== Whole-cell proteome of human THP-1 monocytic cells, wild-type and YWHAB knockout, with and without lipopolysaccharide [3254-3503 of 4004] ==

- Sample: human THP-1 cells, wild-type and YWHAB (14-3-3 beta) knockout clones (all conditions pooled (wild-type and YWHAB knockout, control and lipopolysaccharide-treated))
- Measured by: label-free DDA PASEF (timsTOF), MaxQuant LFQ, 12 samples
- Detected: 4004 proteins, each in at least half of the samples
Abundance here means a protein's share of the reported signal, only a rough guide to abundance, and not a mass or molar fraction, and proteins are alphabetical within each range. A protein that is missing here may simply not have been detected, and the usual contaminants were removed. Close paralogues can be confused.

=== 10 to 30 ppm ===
ABHD16A [O95870]; ACOT9 [Q9Y305]; AFG2A [Q8NB90]; AGO2 [Q9UKV8]; AKAP1 [Q92667]; AKT1 [P31749]; ANAPC10 [Q9UM13]; ANO6 [Q4KMQ2]; ANXA8L1/ANXA8 [Q5VT79]; AP1S2 [P56377]; APAF1 [O14727]; APP [P05067]; ARFGAP3 [Q9NP61]; ARHGAP9 [Q9BRR9].
ARIH2 [O95376]; ARL3 [P36405]; ARL6IP5 [O75915]; ARMC8 [Q8IUR7]; ASCC3 [Q8N3C0]; ASNS [P08243]; ASPH [Q12797]; ATG16L1 [Q676U5]; ATP2A3 [Q93084]; AURKA [O14965]; AVEN [Q9NQS1]; BCL7B/BCL7A [Q9BQE9]; BIRC6 [Q9NR09]; BPNT2 [Q9NX62].
BUB1B [O60566]; CASP4 [P49662]; CCDC93 [Q567U6]; CDK4 [P11802]; CHD1 [O14646]; CHEK1 [O14757]; CIAO2B [Q9Y3D0]; CLP1 [Q92989]; CLPTM1 [O96005]; CNOT3 [O75175]; COG1 [Q8WTW3]; COG4 [Q9H9E3]; COG5 [Q9UP83]; COMMD2 [Q86X83].
COMMD5 [Q9GZQ3]; COQ3 [Q9NZJ6]; CPM [P14384]; CPSF4 [O95639]; CTDSPL2 [Q05D32]; CTNNA1 [P35221]; CTU2 [Q2VPK5]; CWC22 [Q9HCG8]; DCUN1D5 [Q9BTE7]; DDX10 [Q13206]; DDX51 [Q8N8A6]; DGLUCY [Q7Z3D6]; DHCR7 [Q9UBM7]; DHODH [Q02127].
DIAPH3 [Q9NSV4]; DNAJB12 [Q9NXW2]; DRAP1 [Q14919]; EGLN1 [Q9GZT9]; EHMT1 [Q9H9B1]; EIF1AD [Q8N9N8]; EIF4ENIF1 [Q9NRA8]; ELOVL1 [Q9BW60]; ELP2 [Q6IA86]; ELP3 [Q9H9T3]; EPDR1 [Q9UM22]; ERLEC1 [Q96DZ1]; ETV6 [P41212]; EXOC8 [Q8IYI6].
FADD [Q13158]; FAM50A [Q14320]; FASTKD2 [Q9NYY8]; FASTKD5 [Q7L8L6]; FCGRT [P55899]; FIGNL1 [Q6PIW4]; FLYWCH2 [Q96CP2]; FXN [Q16595]; GATC [O43716]; GBA1 [P04062]; GDI1 [P31150]; GEMIN6 [Q8WXD5]; GET4 [Q7L5D6]; GGA2 [Q9UJY4].
GGPS1 [O95749]; GGT1/GGT3P [P19440]; GLE1 [Q53GS7]; GMDS [O60547]; GOLIM4 [O00461]; GTF3C4 [Q9UKN8]; H6PD [O95479]; HAUS6 [Q7Z4H7]; HAX1 [O00165]; HEBP1 [Q9NRV9]; HELLS [Q9NRZ9]; HELZ [P42694]; HERC4 [Q5GLZ8]; HK2 [P52789].
HLA-H [P01893]; HMG20A [Q9NP66]; HMGCL [P35914]; HMMR [O75330]; IAH1 [Q2TAA2]; IKBKG [Q9Y6K9]; IL17RA [Q96F46]; INTS13 [Q9NVM9]; INTS14 [Q96SY0]; INTS4 [Q96HW7]; IREB2 [P48200]; IRF3 [Q14653]; ITGAV [P06756]; ITSN2 [Q9NZM3].
KAT7 [O95251]; KAT8 [Q9H7Z6]; KDM4A [O75164]; KDM5C [P41229]; KEAP1 [Q14145]; KIAA1143 [Q96AT1]; LAIR1 [Q6GTX8]; LARP4 [Q71RC2]; LARP4B [Q92615]; LIMA1 [Q9UHB6]; LIPA [P38571]; LRBA [P50851]; LRRC57 [Q8N9N7]; MARS2 [Q96GW9].
MBLAC2 [Q68D91]; ME1 [P48163]; MED25 [Q71SY5]; MEFV [O15553]; MGAT2 [Q10469]; MGME1 [Q9BQP7]; MMS19 [Q96T76]; MPHOSPH8 [Q99549]; MRPS11 [P82912]; MRPS15 [P82914]; MVP [Q14764]; MYD88 [Q99836]; NBN [O60934]; NCAPH2 [Q6IBW4].
NCBP2 [P52298]; NCF4 [Q15080]; NDFIP2 [Q9NV92]; NEDD1 [Q8NHV4]; NEK7 [Q8TDX7]; NFATC2 [Q13469]; NFU1 [Q9UMS0]; NGLY1 [Q96IV0]; NOP53 [Q9NZM5]; NPC1 [O15118]; NSMCE1 [Q8WV22]; NUDT16L1 [Q9BRJ7]; NUP188 [Q5SRE5]; OIP5 [O43482].
ORC3 [Q9UBD5]; OSBPL9 [Q96SU4]; OTUD4 [Q01804]; PDE6D [O43924]; PEF1 [Q9UBV8]; PHAX [Q9H814]; PIK3C3 [Q8NEB9]; PIK3CD [O00329]; PIKFYVE [Q9Y2I7]; PITPNA [Q00169]; PLEKHF2 [Q9H8W4]; PLEKHO2 [Q8TD55]; PLSCR1 [O15162]; POGLUT1 [Q8NBL1].
POLR2I [P36954]; POLR3D [P05423]; POLR3F [Q9H1D9]; PPHLN1 [Q8NEY8]; PPP1R10 [Q96QC0]; PPP2R1B [P30154]; PPP2R5C [Q13362]; PPP4R1 [Q8TF05]; PRPF38B [Q5VTL8]; PTPN2 [P17706]; PUS7 [Q96PZ0]; QRICH1 [Q2TAL8]; QTRT2 [Q9H974]; RAB44 [Q7Z6P3].
RAB9A/RAB9B [P51151]; RANBP6 [O60518]; RBM19 [Q9Y4C8]; RBM38/RBM24 [Q9H0Z9]; RCN2 [Q14257]; REXO4 [Q9GZR2]; RFLNB [Q8N5W9]; RGS14 [O43566]; RIC8A [Q9NPQ8]; RPS4Y1 [P22090]; RPTOR [Q8N122]; RRP7A [Q9Y3A4]; RWDD1 [Q9H446]; RXRB [P28702].
SAP130 [Q9H0E3]; SCAF11 [Q99590]; SCYL2 [Q6P3W7]; SDAD1 [Q9NVU7]; SELENOF [O60613]; SERPINB8 [P50452]; SETD3 [Q86TU7]; SHOC2 [Q9UQ13]; SHPK [Q9UHJ6]; SIPA1 [Q96FS4]; SLC27A3 [Q5K4L6]; SMAP1 [Q8IYB5]; SP1 [P08047]; SPOUT1 [Q5T280].
STAM2 [O75886]; STIM1 [Q13586]; SUDS3 [Q9H7L9]; SUGP2 [Q8IX01]; TACC3 [Q9Y6A5]; TAF6 [P49848]; TAF8 [Q7Z7C8]; TASOR [Q9UK61]; TDP2 [O95551]; TFB1M [Q8WVM0]; TIGAR [Q9NQ88]; TIMELESS [Q9UNS1]; TLK2 [Q86UE8]; TMEM33 [P57088].
TOM1 [O60784]; TRAPPC11 [Q7Z392]; TTC13 [Q8NBP0]; TTI1 [O43156]; TYROBP [O43914]; UBP1 [Q9NZI7]; UPF2 [Q9HAU5]; USP4 [Q13107]; VAC14 [Q08AM6]; VCPIP1 [Q96JH7]; VPS11 [Q9H270]; VPS26C [O14972]; VPS41 [P49754]; VRK3 [Q8IV63].
WASL [O00401]; WDR11 [Q9BZH6]; WDR48 [Q8TAF3]; WDSUB1 [Q8N9V3]; WNK1 [Q9H4A3]; YIF1B [Q5BJH7]; YTHDF1 [Q9BYJ9]; ZMAT2 [Q96NC0]; ZNF24 [P17028]; ZNF281 [Q9Y2X9]; ZWILCH [Q9H900]; ZWINT [O95229].